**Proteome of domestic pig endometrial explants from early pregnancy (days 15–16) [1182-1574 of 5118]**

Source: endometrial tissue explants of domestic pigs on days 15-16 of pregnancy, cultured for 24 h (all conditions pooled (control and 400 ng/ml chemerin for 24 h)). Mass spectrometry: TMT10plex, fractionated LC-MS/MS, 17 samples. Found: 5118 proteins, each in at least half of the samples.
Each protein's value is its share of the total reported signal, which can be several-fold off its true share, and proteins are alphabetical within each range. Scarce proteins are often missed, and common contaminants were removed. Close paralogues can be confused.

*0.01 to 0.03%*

| gene name | protein |
| --- | --- |
| A0A287A0X6 | Laminin G domain-containing protein |
| A0A287AEV6 | Uncharacterized protein |
| A0A287B626 | Uncharacterized protein |
| AARSD1 | Alanyl-tRNA editing protein Aarsd1 |
| ABCE1 | Uncharacterized protein |
| ABLIM1 | Uncharacterized protein |
| ACADVL | Uncharacterized protein |
| ACBD3 | Uncharacterized protein |
| ACOT4 | Uncharacterized protein |
| ACOT9 | Acyl-coenzyme A thioesterase 9, mitochondrial |
| ADI1 | 1,2-dihydroxy-3-keto-5-methylthiopentene dioxygenase |
| ADPRS | Uncharacterized protein |
| ADSS2 | Adenylosuccinate synthetase isozyme 2 |
| AGPAT3 | 1-acyl-sn-glycerol-3-phosphate acyltransferase gamma isoform X1 |
| AGRN | Agrin |
| AKAP9 | Uncharacterized protein |
| AKR7A2 | Aldo_ket_red domain-containing protein |
| ALDH18A1 | Delta-1-pyrroline-5-carboxylate synthase |
| ALDH1A2 | Aldedh domain-containing protein |
| ALDOC | Fructose-bisphosphate aldolase |
| AMPD2 | AMP deaminase |
| ANKFY1 | Uncharacterized protein |
| AP2A2 | AP-2 complex subunit alpha |
| APPL1 | Uncharacterized protein |
| AQR | RNA helicase aquarius |
| ARFIP1 | Arfaptin-1 isoform 1 |
| ARHGAP22 | Uncharacterized protein |
| ARHGEF1 | DH domain-containing protein |
| ARHGEF7 | Uncharacterized protein |
| ARL8B | Uncharacterized protein |
| ARPIN | Arpin |
| ARSA | Sulfatase domain-containing protein |
| ASL | Uncharacterized protein |
| ATP1B3 | Sodium/potassium-transporting ATPase subunit beta |
| ATP2B1 | Plasma membrane calcium-transporting ATPase 1 |
| ATP5IF1 | ATPase inhibitor, mitochondrial |
| ATP5PO | ATP synthase peripheral stalk subunit OSCP, mitochondrial |
| ATXN2L | LsmAD domain-containing protein |
| B2M | Beta-2-microglobulin |
| BCAT2 | Branched-chain-amino-acid transaminase |
| BCL2L13 | Uncharacterized protein |
| BDH2 | Uncharacterized protein |
| BLMH | Bleomycin hydrolase |
| BLVRA | Biliverdin reductase A |
| BTF3 | Transcription factor BTF3 |
| C10H9orf64 | Queuosine salvage protein |
| C16H5orf51 | UPF0600 protein C5orf51 |
| CACYBP | Calcyclin-binding protein |
| CAPRIN1 | Uncharacterized protein |
| CAPS | Calcyphosin isoform a |
| CARMIL1 | Uncharacterized protein |
| CASP3 | Caspase-3 |
| CBFB | Core-binding factor subunit beta isoform X1 |
| CCDC91 | Uncharacterized protein |
| CCDC93 | Coiled-coil domain-containing protein 93 |
| CD5L | Uncharacterized protein |
| CDC42BPA | Non-specific serine/threonine protein kinase |
| CDC5L | Cell division cycle 5-like protein |
| CDH17 | Cadherin-17 |
| CDH5 | Cadherin-5 |
| CETN2 | Uncharacterized protein |
| CFB | Complement factor B |
| CFH | Uncharacterized protein |
| CHORDC1 | Cysteine and histidine-rich domain-containing protein 1 |
| CKAP5 | Uncharacterized protein |
| CNN1 | Calponin-1 |
| CNP | 2,3-cyclic-nucleotide 3-phosphodiesterase |
| CNPY3 | Protein canopy homolog 3 |
| COL5A2 | Uncharacterized protein |
| COMT | Catechol O-methyltransferase |
| COX5B | Cytochrome c oxidase subunit 5B, mitochondrial |
| CPNE1 | Uncharacterized protein |
| CPNE3 | C2 domain-containing protein |
| CPQ | Carboxypeptidase Q |
| CPT1A | Carnitine O-palmitoyltransferase |
| CRIP2 | Uncharacterized protein |
| CRYL1 | Lambda-crystallin homolog |
| CYB5R1 | Cytochrome-b5 reductase |
| CYC1 | Cytochrome c1, heme protein, mitochondrial |
| CYCS | Cytochrome c |
| CYFIP2 | Cytoplasmic FMR1-interacting protein |
| DCTN3 | Dynactin subunit 3 |
| DDX23 | RNA helicase |
| DDX42 | RNA helicase |
| DENR | Density-regulated protein |
| DIS3L2 | DIS3-like exonuclease 2 |
| DLAT | Acetyltransferase component of pyruvate dehydrogenase complex |
| DLG1 | Disks large homolog 1 isoform X1 |
| DNAJB6 | Uncharacterized protein |
| DPP4 | Dipeptidyl peptidase 4 |
| DPP7 | Uncharacterized protein |
| DYNC1LI1 | Dynein light intermediate chain |
| DYSF | Uncharacterized protein |
| EFL1 | Uncharacterized protein |
| EIF1AY | Eukaryotic translation initiation factor 4C |
| EIF2S3 | Protein-synthesizing GTPase |
| EIF3D | Eukaryotic translation initiation factor 3 subunit D |
| EIF3I | Eukaryotic translation initiation factor 3 subunit I |
| EIF3K | Eukaryotic translation initiation factor 3 subunit K |
| EIF4G2 | Uncharacterized protein |
| EIF4G3 | Uncharacterized protein |
| EMILIN2 | Uncharacterized protein |
| ENOSF1 | L-fuconate dehydratase |
| EPN1 | ENTH domain-containing protein |
| EPS15L1 | Uncharacterized protein |
| ERAP2 | Aminopeptidase |
| ERC1 | FIP-RBD domain-containing protein |
| ERGIC1 | Uncharacterized protein |
| ERGIC2 | COPIIcoated_ERV domain-containing protein |
| ERGIC3 | Uncharacterized protein |
| ERMP1 | Peptidase_M28 domain-containing protein |
| EWSR1 | Uncharacterized protein |
| EXOC4 | Exocyst complex component Sec8 |
| F1RZA4 | E3 ubiquitin-protein ligase RNF213 |
| FAM111A | Protein FAM111A |
| FAM114A1 | Uncharacterized protein |
| FARSA | Phenylalanine--tRNA ligase |
| FBLN1 | Fibulin-1 |
| FKBP3 | Peptidylprolyl isomerase |
| FKBP7 | Peptidylprolyl isomerase |
| FOSL2 | BZIP domain-containing protein |
| FTH1 | Ferritin |
| GALNS | N-acetylgalactosamine-6-sulfatase |
| GALNT2 | Polypeptide N-acetylgalactosaminyltransferase |
| GBF1 | SEC7 domain-containing protein |
| GC | Gc-globulin |
| GET3 |  |
| GIMAP4 | GTPase IMAP family member 4 |
| GLB1 | Beta-galactosidase |
| GNB2 | WD_REPEATS_REGION domain-containing protein |
| GNS | N-acetylglucosamine-6-sulfatase |
| GOLGA5 | Golgin subfamily A member 5 |
| GOLM2 | Golgi membrane protein 2 |
| GOLPH3 | Golgi phosphoprotein 3 |
| GPD1L | Glycerol-3-phosphate dehydrogenase |
| GPX4 | Phospholipid hydroperoxide glutathione peroxidase |
| GRHPR | Uncharacterized protein |
| GRIPAP1 | Uncharacterized protein |
| GRPEL1 | GrpE protein homolog |
| GSPT1 | Tr-type G domain-containing protein |
| GTF2I | Uncharacterized protein |
| GUK1 | Guanylate kinase |
| HACD3 | Very-long-chain (3R)-3-hydroxyacyl-CoA dehydratase |
| HAGH | Lactamase_B domain-containing protein |
| HEXB | Beta-hexosaminidase subunit beta |
| HEXIM1 | Uncharacterized protein |
| HGS | Hepatocyte growth factor-regulated tyrosine kinase substrate |
| HINT1 | HIT domain-containing protein |
| HIP1 | Uncharacterized protein |
| HIP1R | Huntingtin-interacting protein 1-related protein |
| HM13 | Uncharacterized protein |
| HMGN1 | Uncharacterized protein |
| HSD17B12 | Very-long-chain 3-oxoacyl-CoA reductase |
| HSPA6 | Heat shock 70 kDa protein 6 |
| HSPB6 | SHSP domain-containing protein |
| HTATSF1 | Uncharacterized protein |
| HYI | Putative hydroxypyruvate isomerase |
| IDE | Uncharacterized protein |
| IDH3A | Isocitrate dehydrogenase |
| IDI1 | Isopentenyl-diphosphate Delta-isomerase |
| IGBP1 | Uncharacterized protein |
| ILK | Integrin-linked protein kinase |
| IRF3 | Interferon regulatory factor 3 |
| ISOC1 | Isochorismatase domain-containing protein |
| ITGA1 | VWFA domain-containing protein |
| ITGA5 | Integrin_alpha2 domain-containing protein |
| ITGAV | Integrin_alpha2 domain-containing protein |
| ITIH1 | Inter-alpha-trypsin inhibitor heavy chain H1 |
| JPT2 | Uncharacterized protein |
| KDM1A | Lysine-specific histone demethylase |
| LANCL2 | LanC-like protein 2 |
| LGMN | Asparaginyl endopeptidase |
| LOC100154071 | Histone H2A |
| LOC100513346 | Coronin |
| LOC100522401 | CAP-ZIP_m domain-containing protein |
| LRRC45 | Uncharacterized protein |
| LRRC47 | Leucine-rich repeat-containing protein 47 |
| LRRFIP2 | Uncharacterized protein |
| LSM8 | U6 snRNA-associated Sm-like protein LSm8 |
| LYN | Tyrosine-protein kinase |
| LZTFL1 | Leucine zipper transcription factor-like protein 1 |
| M6PR | Cation-dependent mannose-6-phosphate receptor isoform 1 |
| MACROH2A1 | Core histone macro-H2A |
| MANF | Uncharacterized protein |
| MAP1A | Uncharacterized protein |
| MAP2K2 | Protein kinase domain-containing protein |
| MAP7 | Uncharacterized protein |
| MAPK3 | Mitogen-activated protein kinase |
| MCAM | Uncharacterized protein |
| MCCC1 | Uncharacterized protein |
| MCCC2 | Uncharacterized protein |
| ME3 | Malic enzyme |
| MIF | Macrophage migration inhibitory factor |
| MOGS | Mannosyl-oligosaccharide glucosidase isoform 1 |
| MSH2 | DNA mismatch repair protein |
| MTA2 | Uncharacterized protein |
| MTAP | S-methyl-5-thioadenosine phosphorylase |
| MTCH2 | Uncharacterized protein |
| MTX2 | Metaxin-2 |
| NAA10 | N-acetyltransferase domain-containing protein |
| NACA | NAC-A/B domain-containing protein |
| NAGA | Alpha-galactosidase |
| NAGLU | N-acetyl-alpha-glucosaminidase |
| NAMPT | Nicotinamide phosphoribosyltransferase |
| NAXD | ATP-dependent (S)-NAD(P)H-hydrate dehydratase |
| NBEAL1 | Uncharacterized protein |
| NCKAP1 | Uncharacterized protein |
| NCOA5 | Uncharacterized protein |
| NDUFB10 | Complex I-PDSW |
| NDUFB11 | Complex I-ESSS |
| NDUFB8 | NADH dehydrogenase [ubiquinone] 1 beta subcomplex subunit 8, mitochondrial |
| NDUFS3 | Complex I-30kD |
| NDUFV1 | NADH dehydrogenase [ubiquinone] flavoprotein 1, mitochondrial |
| NEDD8 | Ubiquitin-like protein NEDD8 |
| NIT2 | Omega-amidase NIT2 |
| NLN | Neurolysin, mitochondrial |
| NME1 | Nucleoside diphosphate kinase |
| NOLC1 | Uncharacterized protein |
| NPLOC4 | Uncharacterized protein |
| NQO2 | Flavodoxin_2 domain-containing protein |
| NUP133 | Nucleoporin_C domain-containing protein |
| NUP205 | Uncharacterized protein |
| NUP214 | Uncharacterized protein |
| NUP62 | Nsp1_C domain-containing protein |
| NUP88 | Uncharacterized protein |
| NUP98 | Nuclear pore complex protein Nup96 |
| OCLN | Occludin |
| OGFR | OGFr_N domain-containing protein |
| OPTN | Optineurin |
| PABPC4 | Polyadenylate-binding protein |
| PARP1 | Poly [ADP-ribose] polymerase |
| PAWR | Uncharacterized protein |
| PBDC1 | Polysacc_synt_4 domain-containing protein |
| PCCB | Propionyl-CoA carboxylase beta chain, mitochondrial |
| PCMT1 | Protein-L-isoaspartate(D-aspartate) O-methyltransferase |
| PCNP | PEST proteolytic signal-containing nuclear protein |
| PCYOX1 | Prenylcys_lyase domain-containing protein |
| PDCD6 | Uncharacterized protein |
| PDLIM7 | Uncharacterized protein |
| PEX19 | Peroxin-19 |
| PFDN2 | Prefoldin subunit 2 |
| PFDN6 | Uncharacterized protein |
| PITHD1 | PITH domain-containing protein |
| PITPNA | Uncharacterized protein |
| PLAA | Uncharacterized protein |
| PLEKHA5 | Uncharacterized protein |
| PLOD1 | Procollagen-lysine 5-dioxygenase |
| POFUT2 | Peptide-O-fucosyltransferase |
| POLR2E | DNA-directed RNA polymerase II subunit E |
| PPFIA1 | Uncharacterized protein |
| PPFIBP2 | Uncharacterized protein |
| PPIL4 | Peptidyl-prolyl cis-trans isomerase |
| PPM1A | Protein-serine/threonine phosphatase |
| PPP1R12C | Protein phosphatase 1 regulatory subunit |
| PPP2R2A | Serine/threonine-protein phosphatase 2A 55 kDa regulatory subunit B alpha isoform |
| PPP4R1 | Serine/threonine-protein phosphatase 4 regulatory subunit 1 isoform a |
| PPP5C | Serine/threonine-protein phosphatase |
| PPP6R3 | Uncharacterized protein |
| PRPF19 | PRP19/PSO4 homolog |
| PRPF4B | Protein kinase domain-containing protein |
| PSIP1 | PWWP domain-containing protein |
| PSMB6 | Proteasome subunit beta |
| PSMD4 | 26S proteasome non-ATPase regulatory subunit 4 |
| PSMD7 | MPN domain-containing protein |
| PSMD8 | 26S proteasome non-ATPase regulatory subunit 8 |
| PTGR2 | 15-oxoprostaglandin 13-reductase |
| PTGS2 | Cyclooxygenase-2 |
| PTPN1 | Tyrosine-protein phosphatase non-receptor type |
| PTPRC | Protein-tyrosine-phosphatase |
| PURA | Purine rich element binding protein A |
| PURB | Transcriptional activator protein Pur-beta |
| PYGM | Alpha-1,4 glucan phosphorylase |
| QRICH1 | Inosine-5-monophosphate dehydrogenase |
| RAB6A | Uncharacterized protein |
| RABGAP1L | Uncharacterized protein |
| RAD21 | Double-strand-break repair protein rad21 homolog |
| RAI14 | ANK_REP_REGION domain-containing protein |
| RANBP3 | Ran-binding protein 3 isoform RANBP3-d |
| RANGAP1 | RanGAP1_C domain-containing protein |
| RB1CC1 | ATG11 domain-containing protein |
| RBBP7 | WD_REPEATS_REGION domain-containing protein |
| RBM10 | Uncharacterized protein |
| RBM39 | Uncharacterized protein |
| RBM8A | RNA-binding protein 8A |
| RELA | RHD domain-containing protein |
| RGN | Regucalcin |
| RIDA | 2-iminobutanoate/2-iminopropanoate deaminase |
| RMDN1 | Regulator of microtubule dynamics protein 1 isoform 3 |
| RNASEL | 2-5A-dependent ribonuclease |
| RNF20 | E3 ubiquitin protein ligase |
| RPL10 | Large ribosomal subunit protein uL16 |
| RPL10A | Large ribosomal subunit protein uL1 |
| RPL12 | 60S ribosomal protein L12 |
| RPL13 | 60S ribosomal protein L13 |
| RPL17-C18orf32 | 60S ribosomal protein L17 |
| RPL23A | Ribosomal_L23eN domain-containing protein |
| RPLP1 | 60S acidic ribosomal protein P1 |
| RPS11 | 40S ribosomal protein S11 |
| RPS13 | Small ribosomal subunit protein uS15 |
| RPS15 | Small ribosomal subunit protein uS19 |
| RPS15A | 40S ribosomal protein S15a |
| RPS17 | Small ribosomal subunit protein eS17 |
| RPS2 | 40S ribosomal protein S2 |
| RPS8 | 40S ribosomal protein S8 |
| RPS9 | Small ribosomal subunit protein uS4 |
| RRAGC | Ras-related GTP-binding protein |
| RRAS | Uncharacterized protein |
| RSC1A1 | Regulatory solute carrier protein family 1 member 1 |
| RSU1 | Ras suppressor protein 1 isoform 1 |
| S100A12 | Protein S100-A12 |
| S100A9 | Calgranulin-B |
| SAL1 | Salivary lipocalin |
| SAMHD1 | Deoxynucleoside triphosphate triphosphohydrolase SAMHD1 |
| SARNP | SAP domain-containing ribonucleoprotein |
| SAT2 | Thialysine N-epsilon-acetyltransferase |
| SDC4 | Syndecan-4 |
| SEC61A1 | Plug_translocon domain-containing protein |
| SEC62 | Translocation protein SEC62 |
| SEC63 | J domain-containing protein |
| SEPHS1 | Selenide, water dikinase |
| SERPINB6 | Serpin family B member 6 |
| SERPIND1 | SERPIN domain-containing protein |
| SGPL1 | Uncharacterized protein |
| SH3GLB1 | Endophilin-B1 |
| SHMT2 | Serine hydroxymethyltransferase |
| SLA-DQA1 | SLA class II histocompatibility antigen, DQ haplotype D alpha chain |
| SLA-DRA1 | MHC class II antigen |
| SLC16A1 | Monocarboxylate transporter 1 |
| SLC25A1 | Uncharacterized protein |
| SLC25A13 | Uncharacterized protein |
| SMU1 | Uncharacterized protein |
| SNRPD3 | Small nuclear ribonucleoprotein Sm D3 |
| SNX3 | Sorting nexin-3 |
| SPARC | SPARC |
| SPON1 | F-spondin |
| SRP68 | Uncharacterized protein |
| SRPRA | SRP54 domain-containing protein |
| SSR4 | Signal sequence receptor subunit delta |
| STAT3 | Signal transducer and activator of transcription 3 |
| STIM1 | Stromal interaction molecule 1 isoform 1 |
| STK10 | Non-specific serine/threonine protein kinase |
| STK24 | Protein kinase domain-containing protein |
| STUB1 | Uncharacterized protein |
| STXBP1 | Uncharacterized protein |
| STXBP2 | Syntaxin-binding protein 2 |
| STXBP3 | Uncharacterized protein |
| SUCLG1 | Succinate--CoA ligase [ADP/GDP-forming] subunit alpha, mitochondrial |
| SULT2A1 | Sulfotransferase |
| SUPT5H | Transcription elongation factor SPT5 |
| SUPT6H | Transcription elongation factor spt6 |
| SVIL | HP domain-containing protein |
| SYNM | IF rod domain-containing protein |
| SYNPO2 | PDZ domain-containing protein |
| TBCB | Cytoskeleton-associated protein 1 |
| TCOF1 | LisH domain-containing protein |
| TFAM | Transcription factor A, mitochondrial |
| TIMM44 | Tim44 domain-containing protein |
| TIMP2 | Metalloproteinase inhibitor 2 |
| TKFC | Triokinase/FMN cyclase |
| TM9SF4 | Transmembrane 9 superfamily member |
| TMEM91 | 2-oxoisovalerate dehydrogenase subunit alpha |
| TMF1 | TMF_TATA_bd domain-containing protein |
| TMX1 | Thioredoxin-related transmembrane protein 1 |
| TMX3 | Thioredoxin domain-containing protein |
| TNC | Tenascin |
| TNPO1 | Importin N-terminal domain-containing protein |
| TOM1 | Uncharacterized protein |
| TOP1 | DNA topoisomerase I |
| TPD52 | Uncharacterized protein |
| TPMT | Thiopurine S-methyltransferase |
| TRIM21 | RING-type E3 ubiquitin transferase |
| TSNAX | Uncharacterized protein |
| TTC38 | Tetratricopeptide repeat protein 38 |
| TTR | Transthyretin |
| TUBA4A | Tubulin alpha chain |
| TWF2 | Uncharacterized protein |
| TXLNA | Uncharacterized protein |
| U2AF2 | U2 snRNP auxiliary factor large subunit |
| UBE2L6 | Ubiquitin-conjugating enzyme E2L 6 |
| UBFD1 | Ubiquitin-like domain-containing protein |
| UBP1 | Uncharacterized protein |
| UBXN4 | UBX domain-containing protein |
| UPP1 | Uridine phosphorylase |
| VAMP3 | V-SNARE coiled-coil homology domain-containing protein |
| VCAM1 | Uncharacterized protein |
| VPS26A | Uncharacterized protein |
| VPS36 | ESCRT-II complex subunit VPS36 |
| WFS1 | Uncharacterized protein |
| XRCC6 | ATP-dependent DNA helicase 2 subunit 1 |
| YLPM1 | YLP motif-containing protein 1 |
| ZBTB22 | Ig-like domain-containing protein |
| ZC3H15 | Zinc finger CCCH domain-containing protein 15 |
| ZRANB2 | Zinc finger Ran-binding domain-containing protein 2 |